== Effect of acute hydrogen peroxide on proteins co-purified with phosphorylated RNA polymerase II (4H8) from human HEK293 chromatin ==

Chromatin-associated proteins from Flp-In T-REx HEK293 cells were pulled down with 4H8, an antibody against the phosphorylated C-terminal domain of RNA polymerase II. Cells exposed to 1 mM hydrogen peroxide for 15 minutes are compared with untreated cells. Oxidative stress damages DNA and is known to alter how Pol II pauses and elongates near promoters.

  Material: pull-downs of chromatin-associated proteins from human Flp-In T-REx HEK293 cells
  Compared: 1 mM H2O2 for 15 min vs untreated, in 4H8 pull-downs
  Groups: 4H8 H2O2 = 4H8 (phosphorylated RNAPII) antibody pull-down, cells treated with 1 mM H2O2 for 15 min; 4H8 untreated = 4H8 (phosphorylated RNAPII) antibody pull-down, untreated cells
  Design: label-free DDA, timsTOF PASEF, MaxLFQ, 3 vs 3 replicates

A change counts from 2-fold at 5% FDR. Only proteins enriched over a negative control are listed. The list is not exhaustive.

Of 1495 proteins compared, 11 were higher and 18 lower in “4H8 H2O2” than in “4H8 untreated”.

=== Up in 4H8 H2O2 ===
gene	description	fold_change	same_direction_in
NELFCD	Negative elongation factor C/D	9.1-fold	3/3
NELFB	Negative elongation factor B	4.5-fold	3/3
NELFA	Negative elongation factor A	4.5-fold	3/3
NELFE	Negative elongation factor E	3.7-fold	3/3
CMTR1	Cap-specific mRNA (nucleoside-2'-O-)-methyltransferase 1	3.2-fold	3/3
RNGTT	mRNA-capping enzyme	3.2-fold	3/3
MEF2D	Myocyte-specific enhancer factor 2D	2.7-fold	3/3
SUPT4H1	Transcription elongation factor SPT4	2.1-fold	3/3
SETD2	Histone-lysine N-methyltransferase SETD2	2.1-fold	3/3

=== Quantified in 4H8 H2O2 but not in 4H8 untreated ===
gene	protein	replicates_detected
HSPA6/HSPA7	Heat shock 70 kDa protein 6	3/3
BABAM1	BRISC and BRCA1-A complex member 1	3/3

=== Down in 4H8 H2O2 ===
gene_name	protein	fold_change	same_direction_in
GRAMD1A	Protein Aster-A	5.5-fold	3/3
FLNA	Filamin-A	4.7-fold	3/3
VIM	Vimentin	4.3-fold	3/3
TFG	Protein TFG	4.2-fold	3/3
ESS2	Splicing factor ESS-2 homolog	2.8-fold	3/3
LRRFIP2	Leucine-rich repeat flightless-interacting protein 2	2.6-fold	3/3
FLII	Protein flightless-1 homolog	2.5-fold	3/3
MYH10	Myosin-10	2.4-fold	3/3
PPIL3	Peptidyl-prolyl cis-trans isomerase-like 3	2.4-fold	3/3
C9orf78	Splicing factor C9orf78	2.4-fold	3/3
RPRD1A	Regulation of nuclear pre-mRNA domain-containing protein 1A	2.3-fold	3/3
MYH9	Myosin-9	2.2-fold	3/3
CPSF6	Cleavage and polyadenylation specificity factor subunit 6	2.2-fold	3/3
WWP1	NEDD4-like E3 ubiquitin-protein ligase WWP1	2.2-fold	3/3
CACTIN	Splicing factor Cactin	2.1-fold	3/3
MYL12A/MYL12B	Myosin regulatory light chain 12A	2-fold	3/3
NUDT21	Cleavage and polyadenylation specificity factor subunit 5	2-fold	3/3
CRTAP	Cartilage-associated protein	2-fold	3/3

Four subunits of the negative elongation factor NELF (NELFA, NELFB, NELFC/D, NELFE) rise together with SPT4 and the capping enzymes RNGTT and CMTR1. Together these point to more Pol II held in the early, promoter-proximal paused state. The stress-inducible chaperone HSPA6 is detected only after treatment, while the cytoskeletal proteins that fall (FLNA, VIM, MYH9, MYH10) are probably background binders.